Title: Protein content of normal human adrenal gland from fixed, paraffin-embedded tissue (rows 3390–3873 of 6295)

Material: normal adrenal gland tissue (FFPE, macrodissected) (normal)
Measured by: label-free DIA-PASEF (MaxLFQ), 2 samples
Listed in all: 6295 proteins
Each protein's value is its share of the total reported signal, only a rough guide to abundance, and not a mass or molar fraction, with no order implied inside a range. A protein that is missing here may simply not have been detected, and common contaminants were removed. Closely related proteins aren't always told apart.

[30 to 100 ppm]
AARSD1, Alanyl-tRNA editing protein Aarsd1 [Q9BTE6]
AASS, Alpha-aminoadipic semialdehyde synthase, mitochondrial [Q9UDR5]
ABCB10, ATP-binding cassette sub-family B member 10, mitochondrial [Q9NRK6]
ABCB6, ATP-binding cassette sub-family B member 6 [Q9NP58]
ABCD4, Lysosomal cobalamin transporter ABCD4 [O14678]
ABHD6, Monoacylglycerol lipase ABHD6 [Q9BV23]
ACAD10, Acyl-CoA dehydrogenase family member 10 [Q6JQN1]
ACBD5, Acyl-CoA-binding domain-containing protein 5 [Q5T8D3]
ADA, Adenosine deaminase [P00813]
ADAM10, Disintegrin and metalloproteinase domain-containing protein 10 [O14672]
ADGRE5, Adhesion G protein-coupled receptor E5 [P48960]
ADK, Adenosine kinase [P55263]
ADO, 2-aminoethanethiol dioxygenase [Q96SZ5]
AFDN, Afadin [P55196]
AFG2B, ATPase family gene 2 protein homolog B [Q9BVQ7]
AGO3, Protein argonaute-3 [Q9H9G7]
AHSG, Alpha-2-HS-glycoprotein [P02765]
ALG9, Alpha-1,2-mannosyltransferase ALG9 [Q9H6U8]
ANAPC7, Anaphase-promoting complex subunit 7 [Q9UJX3]
ANKMY2, Ankyrin repeat and MYND domain-containing protein 2 [Q8IV38]
ANO6, Anoctamin-6 [Q4KMQ2]
ANP32E, Acidic leucine-rich nuclear phosphoprotein 32 family member E [Q9BTT0]
AP1G2, AP-1 complex subunit gamma-like 2 [O75843]
APOM, Apolipoprotein M [O95445]
APPL2, DCC-interacting protein 13-beta [Q8NEU8]
ARAF, Serine/threonine-protein kinase A-Raf [P10398]
ARL15, ADP-ribosylation factor-like protein 15 [Q9NXU5]
ARMCX2, Armadillo repeat-containing X-linked protein 2 [Q7L311]
ASH2L, Set1/Ash2 histone methyltransferase complex subunit ASH2 [Q9UBL3]
ATP5MJ, ATP synthase F(0) complex subunit j, mitochondrial [P56378]
B3GAT3, Galactosylgalactosylxylosylprotein 3-beta-glucuronosyltransferase 3 [O94766]
BCL9L, B-cell CLL/lymphoma 9-like protein [Q86UU0]
BET1, BET1 homolog [O15155]
BICD2, Protein bicaudal D homolog 2 [Q8TD16]
BIN3, Bridging integrator 3 [Q9NQY0]
BIRC6, Dual E2 ubiquitin-conjugating enzyme/E3 ubiquitin-protein ligase BIRC6 [Q9NR09]
BPTF, Nucleosome-remodeling factor subunit BPTF [Q12830]
BRCC3, Lys-63-specific deubiquitinase BRCC36 [P46736]
BRD3, Bromodomain-containing protein 3 [Q15059]
BTF3, Transcription factor BTF3 [P20290]
BTN2A1, Butyrophilin subfamily 2 member A1 [Q7KYR7]
C1orf43, Protein C1orf43 [Q9BWL3]
C1RL, Complement C1r subcomponent-like protein [Q9NZP8]
C1S, Complement C1s subcomponent [P09871]
C6, Complement component C6 [P13671]
C8orf33, UPF0488 protein C8orf33 [Q9H7E9]
C9orf78, Splicing factor C9orf78 [Q9NZ63]
CAMLG, Guided entry of tail-anchored proteins factor CAMLG [P49069]
CAMSAP1, Calmodulin-regulated spectrin-associated protein 1 [Q5T5Y3]
CARD19, Caspase recruitment domain-containing protein 19 [Q96LW7]
CC2D1B, Coiled-coil and C2 domain-containing protein 1B [Q5T0F9]
CCDC50, Coiled-coil domain-containing protein 50 [Q8IVM0]
CCDC86, Coiled-coil domain-containing protein 86 [Q9H6F5]
CCN3, CCN family member 3 [P48745]
CD63, CD63 antigen [P08962]
CDC73, Parafibromin [Q6P1J9]
CDH5, Cadherin-5 [P33151]
CDK19, Cyclin-dependent kinase 19 [Q9BWU1]
CEP170, Centrosomal protein of 170 kDa [Q5SW79]
CFHR1, Complement factor H-related protein 1 [Q03591]
CFI, Complement factor I [P05156]
CHL1, Neural cell adhesion molecule L1-like protein [O00533]
CHM, Rab proteins geranylgeranyltransferase component A 1 [P24386]
CHMP6, Charged multivesicular body protein 6 [Q96FZ7]
CIAPIN1, Anamorsin [Q6FI81]
CISD2, CDGSH iron-sulfur domain-containing protein 2 [Q8N5K1]
CKMT1A, Creatine kinase U-type, mitochondrial [P12532]
CMTR1, Cap-specific mRNA (nucleoside-2'-O-)-methyltransferase 1 [Q8N1G2]
COA6, Cytochrome c oxidase assembly factor 6 homolog [Q5JTJ3]
COG2, Conserved oligomeric Golgi complex subunit 2 [Q14746]
COG4, Conserved oligomeric Golgi complex subunit 4 [Q9H9E3]
COG5, Conserved oligomeric Golgi complex subunit 5 [Q9UP83]
COMMD10, COMM domain-containing protein 10 [Q9Y6G5]
COMMD3, COMM domain-containing protein 3 [Q9UBI1]
COMMD5, COMM domain-containing protein 5 [Q9GZQ3]
COMMD9, COMM domain-containing protein 9 [Q9P000]
CPA3, Mast cell carboxypeptidase A [P15088]
CPB2, Carboxypeptidase B2 [Q96IY4]
CPSF1, Cleavage and polyadenylation specificity factor subunit 1 [Q10570]
CPSF6, Cleavage and polyadenylation specificity factor subunit 6 [Q16630]
CRNKL1, Crooked neck-like protein 1 [Q9BZJ0]
CSNK2A2, Casein kinase II subunit alpha' [P19784]
CSTF3, Cleavage stimulation factor subunit 3 [Q12996]
CTBS, Di-N-acetylchitobiase [Q01459]
CTNNAL1, Alpha-catulin [Q9UBT7]
CTR9, RNA polymerase-associated protein CTR9 homolog [Q6PD62]
CUL4B, Cullin-4B [Q13620]
CUL5, Cullin-5 [Q93034]
CYBRD1, Plasma membrane ascorbate-dependent reductase CYBRD1 [Q53TN4]
CYLD, Ubiquitin carboxyl-terminal hydrolase CYLD [Q9NQC7]
DDX18, ATP-dependent RNA helicase DDX18 [Q9NVP1]
DDX20, Probable ATP-dependent RNA helicase DDX20 [Q9UHI6]
DDX24, ATP-dependent RNA helicase DDX24 [Q9GZR7]
DDX39A, ATP-dependent RNA helicase DDX39A [O00148]
DGAT1, Diacylglycerol O-acyltransferase 1 [O75907]
DHRSX, Polyprenol dehydrogenase [Q8N5I4]
DHTKD1, 2-oxoadipate dehydrogenase complex component E1 [Q96HY7]
DHX29, ATP-dependent RNA helicase DHX29 [Q7Z478]
DHX36, ATP-dependent DNA/RNA helicase DHX36 [Q9H2U1]
DHX37, Probable ATP-dependent RNA helicase DHX37 [Q8IY37]
DHX57, Putative ATP-dependent RNA helicase DHX57 [Q6P158]
DICER1, Endoribonuclease Dicer [Q9UPY3]
DIS3, Exosome complex exonuclease RRP44 [Q9Y2L1]
DLG5, Disks large homolog 5 [Q8TDM6]
DNAJB11, DnaJ homolog subfamily B member 11 [Q9UBS4]
DNAJC10, DnaJ homolog subfamily C member 10 [Q8IXB1]
DNAJC3, DnaJ homolog subfamily C member 3 [Q13217]
DOCK11, Dedicator of cytokinesis protein 11 [Q5JSL3]
DOCK2, Dedicator of cytokinesis protein 2 [Q92608]
DOCK7, Dedicator of cytokinesis protein 7 [Q96N67]
DPAGT1, UDP-N-acetylglucosamine--dolichyl-phosphate N-acetylglucosaminephosphotransferase [Q9H3H5]
DPY19L1, Protein C-mannosyl-transferase DPY19L1 [Q2PZI1]
DTNA, Dystrobrevin alpha [Q9Y4J8]
EHHADH, Peroxisomal bifunctional enzyme [Q08426]
ELMOD2, ELMO domain-containing protein 2 [Q8IZ81]
EMC7, Endoplasmic reticulum membrane protein complex subunit 7 [Q9NPA0]
EMILIN3, EMILIN-3 [Q9NT22]
EML1, Echinoderm microtubule-associated protein-like 1 [O00423]
ENOPH1, Enolase-phosphatase E1 [Q9UHY7]
EPCAM, Epithelial cell adhesion molecule [P16422]
EPG5, Ectopic P granules protein 5 homolog [Q9HCE0]
EPM2AIP1, EPM2A-interacting protein 1 [Q7L775]
ERC1, ELKS/Rab6-interacting/CAST family member 1 [Q8IUD2]
ERLEC1, Endoplasmic reticulum lectin 1 [Q96DZ1]
ETFRF1, Electron transfer flavoprotein regulatory factor 1 [Q6IPR1]
EXOC3L2, Exocyst complex component 3-like protein 2 [Q2M3D2]
EXOSC1, Exosome complex component CSL4 [Q9Y3B2]
EXOSC10, Exosome complex component 10 [Q01780]
EXOSC6, Exosome complex component MTR3 [Q5RKV6]
F12, Coagulation factor XII [P00748]
FAAH, Fatty-acid amide hydrolase 1 [O00519]
FABP5, Fatty acid-binding protein 5 [Q01469]
FAF1, FAS-associated factor 1 [Q9UNN5]
FAM8A1, Protein FAM8A1 [Q9UBU6]
FAM98B, Protein FAM98B [Q52LJ0]
FBLIM1, Filamin-binding LIM protein 1 [Q8WUP2]
FBXO28, F-box only protein 28 [Q9NVF7]
FCGRT, IgG receptor FcRn large subunit p51 [P55899]
FDFT1, Squalene synthase [P37268]
FEN1, Flap endonuclease 1 [P39748]
FERMT1, Fermitin family homolog 1 [Q9BQL6]
FHOD1, FH1/FH2 domain-containing protein 1 [Q9Y613]
FLAD1, FAD synthase [Q8NFF5]
FMO1, Flavin-containing monooxygenase 1 [Q01740]
FUCA2, Plasma alpha-L-fucosidase [Q9BTY2]
GABPA, GA-binding protein alpha chain [Q06546]
GAK, Cyclin-G-associated kinase [O14976]
GALNT2, Polypeptide N-acetylgalactosaminyltransferase 2 [Q10471]
GET4, Golgi to ER traffic protein 4 homolog [Q7L5D6]
GGCX, Vitamin K-dependent gamma-carboxylase [P38435]
GIPC1, PDZ domain-containing protein GIPC1 [O14908]
GIT1, ARF GTPase-activating protein GIT1 [Q9Y2X7]
GLCE, D-glucuronyl C5-epimerase [O94923]
GMFB, Glia maturation factor beta [P60983]
GMPR, GMP reductase 1 [P36959]
GNAZ, Guanine nucleotide-binding protein G(z) subunit alpha [P19086]
GNE, Bifunctional UDP-N-acetylglucosamine 2-epimerase/N-acetylmannosamine kinase [Q9Y223]
GNPNAT1, Glucosamine 6-phosphate N-acetyltransferase [Q96EK6]
GOLGA5, Golgin subfamily A member 5 [Q8TBA6]
GOLIM4, Golgi integral membrane protein 4 [O00461]
GP1BB, Platelet glycoprotein Ib beta chain [P13224]
GPHN, Gephyrin [Q9NQX3]
GRK2, Beta-adrenergic receptor kinase 1 [P25098]
GRN, Progranulin [P28799]
GTF3C1, General transcription factor 3C polypeptide 1 [Q12789]
GTF3C2, General transcription factor 3C polypeptide 2 [Q8WUA4]
HAT1, Histone acetyltransferase type B catalytic subunit [O14929]
HBS1L, HBS1-like protein [Q9Y450]
HDAC1, Histone deacetylase 1 [Q13547]
HLA-DPB1, HLA class II histocompatibility antigen, DP beta 1 chain [P04440]
HLTF, Helicase-like transcription factor [Q14527]
HMGN1, Non-histone chromosomal protein HMG-14 [P05114]
HNRNPH1, Heterogeneous nuclear ribonucleoprotein H [P31943]
HOOK2, Protein Hook homolog 2 [Q96ED9]
HSPA12B, Heat shock 70 kDa protein 12B [Q96MM6]
HTATSF1, 17S U2 SnRNP complex component HTATSF1 [O43719]
HTT, Huntingtin [P42858]
ICAM5, Intercellular adhesion molecule 5 [Q9UMF0]
IFI35, Interferon-induced 35 kDa protein [P80217]
IFIT5, Interferon-induced protein with tetratricopeptide repeats 5 [Q13325]
IGF2BP2, Insulin-like growth factor 2 mRNA-binding protein 2 [Q9Y6M1]
IGFBP5, Insulin-like growth factor-binding protein 5 [P24593]
IGHV1-2, Immunoglobulin heavy variable 1-2 [P23083]
IGLV1-47, Immunoglobulin lambda variable 1-47 [P01700]
IGLV3-25/IGLV3-27, Immunoglobulin lambda variable 3-25 [P01717]
IMPACT, Protein IMPACT [Q9P2X3]
INPP1, Inositol polyphosphate 1-phosphatase [P49441]
INPP4A, Inositol polyphosphate-4-phosphatase type I A [Q96PE3]
INTS11, Integrator complex subunit 11 [Q5TA45]
INTS5, Integrator complex subunit 5 [Q6P9B9]
ITGAV, Integrin alpha-V [P06756]
ITGB5, Integrin beta-5 [P18084]
ITPR3, Inositol 1,4,5-trisphosphate-gated calcium channel ITPR3 [Q14573]
ITSN1, Intersectin-1 [Q15811]
JAK1, Tyrosine-protein kinase JAK1 [P23458]
JAM3, Junctional adhesion molecule C [Q9BX67]
KHDRBS3, KH domain-containing, RNA-binding, signal transduction-associated protein 3 [O75525]
KIAA2013, Uncharacterized protein KIAA2013 [Q8IYS2]
KIF3A, Kinesin-like protein KIF3A [Q9Y496]
KPNA1, Importin subunit alpha-5 [P52294]
L3HYPDH, Trans-3-hydroxy-L-proline dehydratase [Q96EM0]
LCN2, Neutrophil gelatinase-associated lipocalin [P80188]
LEO1, RNA polymerase-associated protein LEO1 [Q8WVC0]
LGALSL, Galectin-related protein [Q3ZCW2]
LGMN, Legumain [Q99538]
LLGL1, Lethal(2) giant larvae protein homolog 1 [Q15334]
LMBRD1, Lysosomal cobalamin transport escort protein LMBD1 [Q9NUN5]
LPCAT1, Lysophosphatidylcholine acyltransferase 1 [Q8NF37]
LRCH3, DISP complex protein LRCH3 [Q96II8]
LSAMP, Limbic system-associated membrane protein [Q13449]
LSM12, Protein LSM12 [Q3MHD2]
LUC7L3, Luc7-like protein 3 [O95232]
LUZP1, Leucine zipper protein 1 [Q86V48]
LYSMD2, LysM and putative peptidoglycan-binding domain-containing protein 2 [Q8IV50]
MADD, MAP kinase-activating death domain protein [Q8WXG6]
MAEA, E3 ubiquitin-protein transferase MAEA [Q7L5Y9]
MAN1A1, Mannosyl-oligosaccharide 1,2-alpha-mannosidase IA [P33908]
MAP1LC3B2/MAP1LC3B, Microtubule-associated protein 1 light chain 3 beta 2 [A6NCE7]
MAPK11, Mitogen-activated protein kinase 11 [Q15759]
MAPK13, Mitogen-activated protein kinase 13 [O15264]
MED4, Mediator of RNA polymerase II transcription subunit 4 [Q9NPJ6]
METTL26, Methyltransferase-like 26 [Q96S19]
MFGE8, Lactadherin [Q08431]
MIA3, Transport and Golgi organization protein 1 homolog [Q5JRA6]
MICALL2, MICAL-like protein 2 [Q8IY33]
MOB3A, MOB kinase activator 3A [Q96BX8]
MON2, Protein MON2 homolog [Q7Z3U7]
MPDZ, Multiple PDZ domain protein [O75970]
MPI, Mannose-6-phosphate isomerase [P34949]
MPO, Myeloperoxidase [P05164]
MPRIP, Myosin phosphatase Rho-interacting protein [Q6WCQ1]
MPZL1, Myelin protein zero-like protein 1 [O95297]
MRC2, C-type mannose receptor 2 [Q9UBG0]
MRPL17, Large ribosomal subunit protein bL17m [Q9NRX2]
MRPL20, Large ribosomal subunit protein bL20m [Q9BYC9]
MRPL23, Large ribosomal subunit protein uL23m [Q16540]
MRPL28, Large ribosomal subunit protein bL28m [Q13084]
MRPL45, Large ribosomal subunit protein mL45 [Q9BRJ2]
MSR1, Macrophage scavenger receptor types I and II [P21757]
MTARC1, Mitochondrial amidoxime-reducing component 1 [Q5VT66]
MTMR12, Myotubularin-related protein 12 [Q9C0I1]
MTMR14, Phosphatidylinositol-3,5-bisphosphate 3-phosphatase MTMR14 [Q8NCE2]
MTRES1, Mitochondrial transcription rescue factor 1 [Q9P0P8]
MTSS2, Protein MTSS 2 [Q765P7]
MTX3, Metaxin-3 [Q5HYI7]
MX1, Interferon-induced GTP-binding protein Mx1 [P20591]
MXRA7, Matrix-remodeling-associated protein 7 [P84157]
MYL3, Myosin light chain 3 [P08590]
MYO1B, Unconventional myosin-Ib [O43795]
MYO1F, Unconventional myosin-If [O00160]
NANP, N-acylneuraminate-9-phosphatase [Q8TBE9]
NAPEPLD, N-acyl-phosphatidylethanolamine-hydrolyzing phospholipase D [Q6IQ20]
NCAM2, Neural cell adhesion molecule 2 [O15394]
NCAPG, Condensin complex subunit 3 [Q9BPX3]
NCK1, SH2/SH3 adapter protein NCK1 [P16333]
NCKIPSD, NCK-interacting protein with SH3 domain [Q9NZQ3]
NCOR2, Nuclear receptor corepressor 2 [Q9Y618]
NDUFB1, NADH dehydrogenase [ubiquinone] 1 beta subcomplex subunit 1 [O75438]
NEDD8, Ubiquitin-like protein NEDD8 [Q15843]
NELFA, Negative elongation factor A [Q9H3P2]
NELFCD, Negative elongation factor C/D [Q8IXH7]
NFATC4, Nuclear factor of activated T-cells, cytoplasmic 4 [Q14934]
NFIC, Nuclear factor 1 C-type [P08651]
NFU1, NFU1 iron-sulfur cluster scaffold homolog, mitochondrial [Q9UMS0]
NGLY1, Peptide-N(4)-(N-acetyl-beta-glucosaminyl)asparagine amidase [Q96IV0]
NHLRC3, NHL repeat-containing protein 3 [Q5JS37]
NIBAN1, Protein Niban 1 [Q9BZQ8]
NMNAT3, Nicotinamide/nicotinic acid mononucleotide adenylyltransferase 3 [Q96T66]
NNMT, Nicotinamide N-methyltransferase [P40261]
NOC2L, Nucleolar complex protein 2 homolog [Q9Y3T9]
NOL3, Nucleolar protein 3 [O60936]
NOLC1, Nucleolar and coiled-body phosphoprotein 1 [Q14978]
NOM1, Nucleolar MIF4G domain-containing protein 1 [Q5C9Z4]
NRBP1, Nuclear receptor-binding protein [Q9UHY1]
NUDT16, U8 snoRNA-decapping enzyme [Q96DE0]
NUDT16L1, Tudor-interacting repair regulator protein [Q9BRJ7]
NUDT3, Diphosphoinositol polyphosphate phosphohydrolase 1 [O95989]
NUP107, Nuclear pore complex protein Nup107 [P57740]
NUP153, Nuclear pore complex protein Nup153 [P49790]
NUP214, Nuclear pore complex protein Nup214 [P35658]
OGFR, Opioid growth factor receptor [Q9NZT2]
P4HA1, Prolyl 4-hydroxylase subunit alpha-1 [P13674]
PALM, Paralemmin-1 [O75781]
PALMD, Palmdelphin [Q9NP74]
PARN, Poly(A)-specific ribonuclease PARN [O95453]
PARS2, Probable proline--tRNA ligase, mitochondrial [Q7L3T8]
PCBD2, Pterin-4-alpha-carbinolamine dehydratase 2 [Q9H0N5]
PCSK1, Neuroendocrine convertase 1 [P29120]
PDGFD, Platelet-derived growth factor D [Q9GZP0]
PDK3, [Pyruvate dehydrogenase (acetyl-transferring)] kinase isozyme 3, mitochondrial [Q15120]
PDPK1, 3-phosphoinositide-dependent protein kinase 1 [O15530]
PDS5A, Sister chromatid cohesion protein PDS5 homolog A [Q29RF7]
PEX14, Peroxisomal membrane protein PEX14 [O75381]
PEX26, Peroxisome assembly protein 26 [Q7Z412]
PGS1, CDP-diacylglycerol--glycerol-3-phosphate 3-phosphatidyltransferase, mitochondrial [Q32NB8]
PHYHD1, Phytanoyl-CoA dioxygenase domain-containing protein 1 [Q5SRE7]
PIN4, Peptidyl-prolyl cis-trans isomerase NIMA-interacting 4 [Q9Y237]
PIP4K2B, Phosphatidylinositol 5-phosphate 4-kinase type-2 beta [P78356]
PKP4, Plakophilin-4 [Q99569]
PLAT, Tissue-type plasminogen activator [P00750]
PLD1, Phospholipase D1 [Q13393]
PLEK, Pleckstrin [P08567]
PLOD2, Procollagen-lysine,2-oxoglutarate 5-dioxygenase 2 [O00469]
PLPP6, Polyisoprenoid diphosphate/phosphate phosphohydrolase PLPP6 [Q8IY26]
PLTP, Phospholipid transfer protein [P55058]
PLXNB2, Plexin-B2 [O15031]
PNKP, Bifunctional polynucleotide phosphatase/kinase [Q96T60]
POGLUT1, Protein O-glucosyltransferase 1 [Q8NBL1]
POLD1, DNA polymerase delta catalytic subunit [P28340]
POLR1A, DNA-directed RNA polymerase I subunit RPA1 [O95602]
POLR2I, DNA-directed RNA polymerase II subunit RPB9 [P36954]
PON3, Serum paraoxonase/lactonase 3 [Q15166]
PORCN, Protein-serine O-palmitoleoyltransferase porcupine [Q9H237]
PPID, Peptidyl-prolyl cis-trans isomerase D [Q08752]
PPM1G, Protein phosphatase 1G [O15355]
PPM1L, Protein phosphatase 1L [Q5SGD2]
PPP6R3, Serine/threonine-protein phosphatase 6 regulatory subunit 3 [Q5H9R7]
PRKD1, Serine/threonine-protein kinase D1 [Q15139]
PRORP, Mitochondrial ribonuclease P catalytic subunit [O15091]
PRPF38B, Pre-mRNA-splicing factor 38B [Q5VTL8]
PRRC1, Protein PRRC1 [Q96M27]
PRRC2A, Protein PRRC2A [P48634]
PSD3, PH and SEC7 domain-containing protein 3 [Q9NYI0]
PTBP3, Polypyrimidine tract-binding protein 3 [O95758]
PTDSS2, Phosphatidylserine synthase 2 [Q9BVG9]
PTER, N-acetyltaurine hydrolase [Q96BW5]
PTPRC, Receptor-type tyrosine-protein phosphatase C [P08575]
PTPRN2, Receptor-type tyrosine-protein phosphatase N2 [Q92932]
PUM3, Pumilio homolog 3 [Q15397]
PWP2, Periodic tryptophan protein 2 homolog [Q15269]
PXN, Paxillin [P49023]
PYGM, Glycogen phosphorylase, muscle form [P11217]
RAB11FIP3, Rab11 family-interacting protein 3 [O75154]
RAB3IL1, Guanine nucleotide exchange factor for Rab-3A [Q8TBN0]
RABL3, Rab-like protein 3 [Q5HYI8]
RAP1A, Ras-related protein Rap-1A [P62834]
RAP2B, Ras-related protein Rap-2b [P61225]
RASAL1, RasGAP-activating-like protein 1 [O95294]
RASGRP2, RAS guanyl-releasing protein 2 [Q7LDG7]
RASIP1, Ras-interacting protein 1 [Q5U651]
RBBP5, Retinoblastoma-binding protein 5 [Q15291]
RBM17, Splicing factor 45 [Q96I25]
RBM26, RNA-binding protein 26 [Q5T8P6]
RBM42, RNA-binding protein 42 [Q9BTD8]
RELCH, RAB11-binding protein RELCH [Q9P260]
RENBP, N-acylglucosamine 2-epimerase [P51606]
RFC5, Replication factor C subunit 5 [P40937]
RHOB, Rho-related GTP-binding protein RhoB [P62745]
RIGI, Antiviral innate immune response receptor RIG-I [O95786]
RINT1, RAD50-interacting protein 1 [Q6NUQ1]
RMC1, Regulator of MON1-CCZ1 complex [Q96DM3]
RNF14, E3 ubiquitin-protein ligase RNF14 [Q9UBS8]
RNGTT, mRNA-capping enzyme [O60942]
RPIA, Ribose-5-phosphate isomerase [P49247]
RPS6KA4, Ribosomal protein S6 kinase alpha-4 [O75676]
RPTOR, Regulatory-associated protein of mTOR [Q8N122]
RRM1, Ribonucleoside-diphosphate reductase large subunit [P23921]
RRP7A, Ribosomal RNA-processing protein 7 homolog A [Q9Y3A4]
RTF1, RNA polymerase-associated protein RTF1 homolog [Q92541]
SARAF, Store-operated calcium entry-associated regulatory factor [Q96BY9]
SART1, U4/U6.U5 tri-snRNP-associated protein 1 [O43290]
SBF2, Myotubularin-related protein 13 [Q86WG5]
SCRN2, Secernin-2 [Q96FV2]
SCYL2, SCY1-like protein 2 [Q6P3W7]
SDF2L1, Stromal cell-derived factor 2-like protein 1 [Q9HCN8]
SELENOO, Protein adenylyltransferase SelO, mitochondrial [Q9BVL4]
SELENOS, Selenoprotein S [Q9BQE4]
SERPINE2, Glia-derived nexin [P07093]
SEZ6L2, Seizure 6-like protein 2 [Q6UXD5]
SF3B4, Splicing factor 3B subunit 4 [Q15427]
SHOC2, Leucine-rich repeat protein SHOC-2 [Q9UQ13]
SIGLEC1, Sialoadhesin [Q9BZZ2]
SIN3A, Paired amphipathic helix protein Sin3a [Q96ST3]
SIRT3, NAD-dependent protein deacetylase sirtuin-3, mitochondrial [Q9NTG7]
SLC18A1, Chromaffin granule amine transporter [P54219]
SLCO2A1, Solute carrier organic anion transporter family member 2A1 [Q92959]
SLMAP, Sarcolemmal membrane-associated protein [Q14BN4]
SMARCB1, SWI/SNF-related matrix-associated actin-dependent regulator of chromatin subfamily B member 1 [Q12824]
SMPD1, Sphingomyelin phosphodiesterase [P17405]
SMPD4, Sphingomyelin phosphodiesterase 4 [Q9NXE4]
SMTN, Smoothelin [P53814]
SNAP47, Synaptosomal-associated protein 47 [Q5SQN1]
SNX13, Sorting nexin-13 [Q9Y5W8]
SNX33, Sorting nexin-33 [Q8WV41]
SPG21, Maspardin [Q9NZD8]
SPIRE1, Protein spire homolog 1 [Q08AE8]
SRP19, Signal recognition particle 19 kDa protein [P09132]
SSH3, Protein phosphatase Slingshot homolog 3 [Q8TE77]
SSR1, Translocon-associated protein subunit alpha [P43307]
STING1, Stimulator of interferon genes protein [Q86WV6]
STK24, Serine/threonine-protein kinase 24 [Q9Y6E0]
STRADA, STE20-related kinase adapter protein alpha [Q7RTN6]
STRIP1, Striatin-interacting protein 1 [Q5VSL9]
STRN, Striatin [O43815]
STRN3, Striatin-3 [Q13033]
STX10, Syntaxin-10 [O60499]
STX11, Syntaxin-11 [O75558]
STX3, Syntaxin-3 [Q13277]
STX8, Syntaxin-8 [Q9UNK0]
STXBP2, Syntaxin-binding protein 2 [Q15833]
SUGT1, Protein SGT1 homolog [Q9Y2Z0]
SYNE2, Nesprin-2 [Q8WXH0]
SYNE3, Nesprin-3 [Q6ZMZ3]
TACC1, Transforming acidic coiled-coil-containing protein 1 [O75410]
TACC2, Transforming acidic coiled-coil-containing protein 2 [O95359]
TANGO2, Transport and Golgi organization protein 2 homolog [Q6ICL3]
TANK, TRAF family member-associated NF-kappa-B activator [Q92844]
TAOK1, Serine/threonine-protein kinase TAO1 [Q7L7X3]
TAOK3, Serine/threonine-protein kinase TAO3 [Q9H2K8]
TATDN1, Deoxyribonuclease TATDN1 [Q6P1N9]
TBC1D10A, TBC1 domain family member 10A [Q9BXI6]
TBC1D13, TBC1 domain family member 13 [Q9NVG8]
TBX3, T-box transcription factor TBX3 [O15119]
TCEAL4, Transcription elongation factor A protein-like 4 [Q96EI5]
TCERG1, Transcription elongation regulator 1 [O14776]
TEX2, Testis-expressed protein 2 [Q8IWB9]
TG, Thyroglobulin [P01266]
THEMIS2, Protein THEMIS2 [Q5TEJ8]
THOC2, THO complex subunit 2 [Q8NI27]
THUMPD1, THUMP domain-containing protein 1 [Q9NXG2]
THUMPD3, tRNA (guanine(6)-N(2))-methyltransferase THUMP3 [Q9BV44]
TIMM29, Mitochondrial import inner membrane translocase subunit Tim29 [Q9BSF4]
TMEM11, Transmembrane protein 11, mitochondrial [P17152]
TMEM186, Transmembrane protein 186 [Q96B77]
TMEM201, Transmembrane protein 201 [Q5SNT2]
TMEM263, Transmembrane protein 263 [Q8WUH6]
TMLHE, Trimethyllysine dioxygenase, mitochondrial [Q9NVH6]
TMSB10, Thymosin beta-10 [P63313]
TOMM5, Mitochondrial import receptor subunit TOM5 homolog [Q8N4H5]
TONSL, Tonsoku-like protein [Q96HA7]
TPST2, Protein-tyrosine sulfotransferase 2 [O60704]
TRIM26, Tripartite motif-containing protein 26 [Q12899]
TRIM47, E3 ubiquitin-protein ligase TRIM47 [Q96LD4]
TRIO, Triple functional domain protein [O75962]
TRIP10, Cdc42-interacting protein 4 [Q15642]
TRIR, Telomerase RNA component interacting RNase [Q9BQ61]
TRMU, Mitochondrial tRNA-specific 2-thiouridylase 1 [O75648]
TSC1, Hamartin [Q92574]
TSPYL1, Testis-specific Y-encoded-like protein 1 [Q9H0U9]
TTC7A, Tetratricopeptide repeat protein 7A [Q9ULT0]
TTC7B, Tetratricopeptide repeat protein 7B [Q86TV6]
TTC9C, Tetratricopeptide repeat protein 9C [Q8N5M4]
TUBGCP3, Gamma-tubulin complex component 3 [Q96CW5]
TWF1, Twinfilin-1 [Q12792]
TXNDC15, Thioredoxin domain-containing protein 15 [Q96J42]
TXNDC17, Thioredoxin domain-containing protein 17 [Q9BRA2]
UACA, Uveal autoantigen with coiled-coil domains and ankyrin repeats [Q9BZF9]
UBA2, SUMO-activating enzyme subunit 2 [Q9UBT2]
UBA7, Ubiquitin-like modifier-activating enzyme 7 [P41226]
UBAP2L, Ubiquitin-associated protein 2-like [Q14157]
UBE2H, Ubiquitin-conjugating enzyme E2 H [P62256]
UBE2I, SUMO-conjugating enzyme UBC9 [P63279]
UBE2V2, Ubiquitin-conjugating enzyme E2 variant 2 [Q15819]
UBE3C, Ubiquitin-protein ligase E3C [Q15386]
UBXN7, UBX domain-containing protein 7 [O94888]
UNC93B1, Protein unc-93 homolog B1 [Q9H1C4]
UQCC2, Ubiquinol-cytochrome c reductase complex assembly factor 2 [Q9BRT2]
UQCC5, Ubiquinol-cytochrome c reductase complex assembly factor 5 [Q8WVI0]
USE1, Vesicle transport protein USE1 [Q9NZ43]
USP13, Ubiquitin carboxyl-terminal hydrolase 13 [Q92995]
USP15, Ubiquitin carboxyl-terminal hydrolase 15 [Q9Y4E8]
UVSSA, UV-stimulated scaffold protein A [Q2YD98]
VIRMA, Protein virilizer homolog [Q69YN4]
VKORC1, Vitamin K epoxide reductase complex subunit 1 [Q9BQB6]
VMA12, Vacuolar ATPase assembly protein VMA12 [Q8N511]
VPS26C, Vacuolar protein sorting-associated protein 26C [O14972]
VPS50, Syndetin [Q96JG6]
VTI1B, Vesicle transport through interaction with t-SNAREs homolog 1B [Q9UEU0]
VWA5B2, von Willebrand factor A domain-containing protein 5B2 [Q8N398]
WASF2, Actin-binding protein WASF2 [Q9Y6W5]
WASH3P/WASH2P, Putative WAS protein family homolog 3 [C4AMC7]
WDR26, WD repeat-containing protein 26 [Q9H7D7]
WDR44, WD repeat-containing protein 44 [Q5JSH3]
WDR7, WD repeat-containing protein 7 [Q9Y4E6]
WWC3, Protein WWC3 [Q9ULE0]
WWP2, NEDD4-like E3 ubiquitin-protein ligase WWP2 [O00308]
XRN1, 5'-3' exoribonuclease 1 [Q8IZH2]
YBX3, Y-box-binding protein 3 [P16989]
ZBED1, E3 SUMO-protein ligase ZBED1 [O96006]
ZDHHC5, Palmitoyltransferase ZDHHC5 [Q9C0B5]
ZFP82, Zinc finger protein 82 homolog [Q8N141]
ZNF22, Zinc finger protein 22 [P17026]
ZNF592, Zinc finger protein 592 [Q92610]
ZNF638, Zinc finger protein 638 [Q14966]